**Proteome of mock-transfected human U-2 OS osteosarcoma cells (1 to 411 of 3292)**

U-2 OS is a human osteosarcoma cell line widely used in cell biology. These whole-cell lysates come from mock-transfected cells that received no construct. They serve as the baseline for a study expressing bicistronic mRNAs modelled on the human papillomavirus E6/E7 transcript. Those mRNAs carry an upstream zeocin-resistance ORF (shble) in varied codon usages, followed by a downstream GFP ORF.

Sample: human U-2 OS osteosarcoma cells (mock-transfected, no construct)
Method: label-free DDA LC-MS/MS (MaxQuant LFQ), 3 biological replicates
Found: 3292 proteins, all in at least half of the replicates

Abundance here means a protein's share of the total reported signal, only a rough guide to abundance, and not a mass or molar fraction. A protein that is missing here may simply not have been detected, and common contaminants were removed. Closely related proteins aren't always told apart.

| gene name | amount (ppm) |
| --- | --- |
| ACTG1 | 33000 |
| GAPDH | 26000 |
| ENO1 | 14000 |
| ANXA2/ANXA2P2 | 14000 |
| ACTC1/ACTG2/ACTA1/… | 13000 |
| HSP90AB1 | 12000 |
| PPIA | 11000 |
| PKM | 10000 |
| ACTB | 9600 |
| EEF1A1/EEF1A1P5 | 8700 |
| VIM | 8400 |
| LDHA | 7500 |
| LGALS1 | 7200 |
| HSPA8 | 6900 |
| H2BC4/H2BC15/H2BC9/… | 6600 |
| TPI1 | 6400 |
| MT2A | 6300 |
| HNRNPU | 6200 |
| PFN1 | 5900 |
| GSTP1 | 5800 |
| YWHAZ | 5800 |
| PRDX1 | 5700 |
| H1-2 | 5200 |
| NPM1 | 5000 |
| ANXA5 | 4500 |
| NME2/NME2P1 | 4400 |
| EEF2 | 4300 |
| TUBA1B | 4200 |
| TPM2 | 4200 |
| LDHB | 3800 |
| PGAM1 | 3700 |
| HNRNPA2B1 | 3600 |
| PGK1 | 3500 |
| H4C1 | 3500 |
| ALDOA | 3500 |
| CSE1L | 3400 |
| ACTN1 | 3400 |
| HNRNPA1/HNRNPA1L2/HNRNPA1L3 | 3200 |
| VCP | 3100 |
| HSPB1 | 3100 |
| TAGLN2 | 2900 |
| CALR | 2900 |
| H3C15 | 2800 |
| ANP32A | 2800 |
| RPS27A | 2800 |
| TUBB4B | 2700 |
| EEF1G | 2700 |
| MDH2 | 2700 |
| CLIC1 | 2600 |
| PDIA3 | 2500 |
| FLNA | 2500 |
| NCL | 2400 |
| SET | 2400 |
| YWHAE | 2300 |
| HNRNPD | 2300 |
| HSPA5 | 2300 |
| NAP1L1 | 2300 |
| RPSA/RPSA2 | 2300 |
| HSP90AA1 | 2200 |
| PPIB | 2200 |
| RPS13 | 2200 |
| VDAC2 | 2100 |
| TUBB | 2100 |
| MSN | 2100 |
| VDAC1 | 2100 |
| DDX39B | 2100 |
| FSCN1 | 2100 |
| TSNAX | 2000 |
| RACK1 | 2000 |
| SUB1 | 2000 |
| CS | 2000 |
| SOD1 | 1900 |
| FLNC | 1900 |
| RPS25 | 1900 |
| H2AC14/H2AC12/H2AC7/… | 1900 |
| HSP90B1 | 1900 |
| SLC25A5 | 1900 |
| PTMA | 1900 |
| RPL7 | 1900 |
| ARHGDIA | 1800 |
| HSPE1 | 1800 |
| RPL10A | 1800 |
| YWHAB | 1800 |
| P4HB | 1800 |
| SLC3A2 | 1800 |
| XRCC5 | 1800 |
| FABP5 | 1800 |
| PDIA6 | 1700 |
| ANXA1 | 1700 |
| CLTC | 1700 |
| CALM3/CALM2/CALM1 | 1700 |
| PEBP1 | 1700 |
| SERPINH1 | 1700 |
| EEF1A2 | 1700 |
| RPL3 | 1600 |
| RPLP2 | 1600 |
| HNRNPF | 1600 |
| SFN | 1600 |
| LMNA | 1600 |
| DHRS2 | 1500 |
| G6PD | 1500 |
| EIF5A/EIF5AL1 | 1500 |
| HMGB1 | 1500 |
| TKT | 1500 |
| EIF4A1 | 1500 |
| SFPQ | 1500 |
| ITGB1 | 1500 |
| PA2G4 | 1500 |
| RPS9 | 1500 |
| PLEC | 1400 |
| RPL30 | 1400 |
| ARF1 | 1400 |
| RPL12 | 1400 |
| HNRNPL | 1400 |
| UBA1 | 1400 |
| PTBP1 | 1400 |
| FASN | 1400 |
| PAICS | 1400 |
| RPS4X | 1400 |
| HSPA1B/HSPA1A | 1400 |
| RPS12 | 1300 |
| RPL5 | 1300 |
| CCT4 | 1300 |
| MIF | 1300 |
| RPS2 | 1300 |
| AHCY | 1300 |
| ANP32B | 1300 |
| GDI2 | 1300 |
| ACTN4 | 1300 |
| HNRNPC | 1300 |
| RPS8 | 1300 |
| TPM3 | 1300 |
| CAP1 | 1300 |
| HNRNPK | 1200 |
| RPS15A | 1200 |
| GPI | 1200 |
| APEX1 | 1200 |
| RPLP0/RPLP0P6 | 1200 |
| CFL1 | 1200 |
| EZR | 1200 |
| TPM1 | 1200 |
| MYH9 | 1200 |
| RPS18 | 1200 |
| PTGES3 | 1200 |
| NACA | 1200 |
| IMPDH2 | 1200 |
| NME1 | 1200 |
| GANAB | 1200 |
| STIP1 | 1200 |
| GOT2 | 1200 |
| MAGEA4 | 1200 |
| RPL7A | 1100 |
| FKBP1A | 1100 |
| CCT8 | 1100 |
| RPS3A | 1100 |
| LMNB1 | 1100 |
| XRCC6 | 1100 |
| EIF2S1 | 1100 |
| IL18 | 1100 |
| TPT1 | 1100 |
| HNRNPA3 | 1100 |
| DDOST | 1100 |
| PCNA | 1100 |
| PRDX6 | 1100 |
| PABPC1 | 1100 |
| HNRNPH1 | 1100 |
| RPL18 | 1100 |
| RPL24 | 1100 |
| RPL6 | 1100 |
| RPL10 | 1000 |
| PGD | 1000 |
| RPL22 | 1000 |
| PSMB6 | 1000 |
| HSPA4 | 1000 |
| HSPD1 | 1000 |
| RAB6A | 1000 |
| ST13/ST13P5/ST13P4 | 1000 |
| RAN | 1000 |
| SYNCRIP | 1000 |
| RPS3 | 1000 |
| MDH1 | 1000 |
| GARS1 | 1000 |
| KRT18 | 1000 |
| CCT2 | 990 |
| RTCB | 990 |
| TXNDC5 | 990 |
| RBBP4 | 990 |
| RPL8 | 970 |
| SRP72 | 970 |
| PPA1 | 970 |
| COTL1 | 970 |
| PARK7 | 960 |
| RPL4 | 960 |
| KPNB1 | 950 |
| RPL13A | 940 |
| PHGDH | 940 |
| RPS24 | 930 |
| CCT5 | 930 |
| CCT7 | 920 |
| LRRC59 | 920 |
| RPS17 | 920 |
| ANXA6 | 920 |
| EEF1B2 | 910 |
| RPL35 | 910 |
| HNRNPR | 910 |
| RAB1A | 910 |
| RPS10/RPS10P5 | 900 |
| DDX5 | 900 |
| EEF1D | 900 |
| TUBA1A | 900 |
| PCBP2 | 900 |
| CCT6A | 890 |
| RPL27 | 890 |
| EIF3B | 890 |
| FKBP4 | 890 |
| FAM136A | 890 |
| RHOC | 890 |
| RBM3 | 880 |
| CSRP1 | 880 |
| CANX | 880 |
| SEPTIN7 | 870 |
| PITPNB | 870 |
| SNRPD3 | 870 |
| RPS7 | 860 |
| RHOA | 860 |
| PCMT1 | 850 |
| NONO | 850 |
| NUP205 | 850 |
| RPS20 | 840 |
| ALYREF | 840 |
| DHX9 | 830 |
| HSPA9 | 830 |
| RPL19 | 820 |
| PRDX2 | 820 |
| UGP2 | 820 |
| TLN1 | 810 |
| YWHAG | 810 |
| PRDX3 | 810 |
| TARS1 | 810 |
| RPL32 | 800 |
| CYCS | 800 |
| PSMA4 | 800 |
| GNPNAT1 | 800 |
| PSMA5 | 800 |
| SNRPD1 | 800 |
| RPL14 | 790 |
| UBE2L3/UBE2L5 | 790 |
| SNRPE | 780 |
| PPP2CA | 780 |
| AHSA1 | 780 |
| CLIC4 | 770 |
| RPL15 | 770 |
| SEC13 | 770 |
| HADHA | 760 |
| ILF2 | 750 |
| CDC42 | 750 |
| RPN2 | 740 |
| KRT8 | 740 |
| USP5 | 740 |
| SNRPD2 | 740 |
| RANBP1 | 740 |
| VCL | 730 |
| TXN | 730 |
| PSMA2 | 730 |
| RAB10 | 730 |
| ALCAM | 730 |
| CAPZA1 | 720 |
| YWHAQ | 720 |
| TUBA1C | 720 |
| PCBP1 | 720 |
| RPL23 | 720 |
| CACYBP | 710 |
| IQGAP1 | 710 |
| OLA1 | 710 |
| ACTR3 | 700 |
| PSMA6 | 700 |
| PSMD2 | 700 |
| PSMB7 | 700 |
| PRPF19 | 700 |
| NPC2 | 690 |
| ANP32E | 680 |
| ILF3 | 680 |
| G3BP1 | 670 |
| PSMA1 | 670 |
| MATR3 | 670 |
| CORO1C | 670 |
| C1QBP | 670 |
| WDR1 | 660 |
| EIF3D | 660 |
| BLVRB | 660 |
| TSN | 660 |
| KHDRBS1 | 660 |
| PRMT1 | 660 |
| GNB2 | 660 |
| H1-0 | 660 |
| SNRPA | 660 |
| SRSF3 | 660 |
| PRKCSH | 650 |
| ALDOC | 650 |
| H2BC21/H2BC3/H2BC17/… | 650 |
| RAC1/RAC3 | 650 |
| PSMA7 | 650 |
| CYB5B | 650 |
| CYB5R3 | 650 |
| RPL21 | 640 |
| CAPZB | 640 |
| HACD3 | 640 |
| RPN1 | 640 |
| MAPRE1 | 630 |
| PPP2R1A | 630 |
| EWSR1 | 630 |
| RPS21 | 630 |
| TPM4 | 630 |
| RPL39P5/RPL39 | 630 |
| EIF6 | 630 |
| H1-1 | 630 |
| HNRNPAB | 630 |
| HNRNPDL | 620 |
| GLO1 | 620 |
| PUF60 | 610 |
| CHORDC1 | 610 |
| RPS29 | 610 |
| EPRS1 | 610 |
| EIF3I | 600 |
| RPS26/RPS26P11 | 600 |
| ALDH7A1 | 600 |
| CKAP4 | 600 |
| RANBP2 | 590 |
| MT-CO2 | 590 |
| HINT1 | 590 |
| TUBB8/TUBB8B | 590 |
| HSPH1 | 590 |
| CCT3 | 590 |
| EIF3L | 590 |
| PSMB1 | 590 |
| ACLY | 580 |
| MYL6 | 580 |
| CAPRIN1 | 580 |
| TCP1 | 580 |
| PSMC5 | 570 |
| STRAP | 570 |
| NAP1L4 | 570 |
| TBCA | 570 |
| YWHAH | 570 |
| EIF2S3/EIF2S3B | 570 |
| SUMO2 | 570 |
| PFN2 | 560 |
| PPP1CA | 560 |
| LRPPRC | 560 |
| AKR1B1 | 560 |
| DPYSL2 | 560 |
| U2AF2 | 560 |
| ATIC | 550 |
| SND1 | 550 |
| DARS1 | 550 |
| RPL18A | 550 |
| MT1E | 540 |
| RPL26/RPL26L1 | 540 |
| SSB | 540 |
| ADH5 | 540 |
| PRDX5 | 530 |
| YBX1 | 530 |
| CAPNS1 | 530 |
| GOT1 | 530 |
| IPO7 | 530 |
| SNRPN/SNRPB | 530 |
| NMNAT1 | 530 |
| TNPO1 | 520 |
| SEPTIN2 | 520 |
| PSMC3 | 520 |
| FH | 520 |
| CBX3 | 520 |
| SRSF1 | 520 |
| SPTAN1 | 520 |
| APMAP | 520 |
| RPL38 | 520 |
| PSMB3 | 520 |
| GRHPR | 520 |
| DDB1 | 520 |
| KARS1 | 510 |
| S100A10 | 510 |
| OCIAD2 | 510 |
| HDGF | 510 |
| NUDC | 510 |
| DNAJA1 | 510 |
| SRSF2 | 510 |
| PSMD1 | 510 |
| SLC25A6 | 510 |
| GNAI2 | 510 |
| SHMT2 | 500 |
| MYDGF | 500 |
| LRP1 | 500 |
| HNRNPUL1 | 500 |
| NUDT21 | 500 |
| VDAC3 | 500 |
| LMNB2 | 500 |
| RUVBL1 | 500 |
| SLC25A3 | 500 |
| PSMA3 | 500 |
| RTN4 | 500 |
| ARF4 | 500 |
| RBBP7 | 500 |
| BAG2 | 490 |
| PSMB2 | 490 |
| MAGOHB | 490 |
| HNRNPM | 490 |
| HADHB | 490 |
| PRKDC | 490 |
| HMGCS1 | 480 |
| SMC4 | 480 |
| MCM4 | 480 |

Glycolytic enzymes (GAPDH, enolase, pyruvate kinase, lactate dehydrogenase A, triosephosphate isomerase) rank near the top alongside actins, chaperones and translation elongation factors, as expected for a proliferating cultured line. Vimentin and galectin-1 are prominent, consistent with the mesenchymal origin of osteosarcoma cells. Metallothionein-2 also ranks unusually high.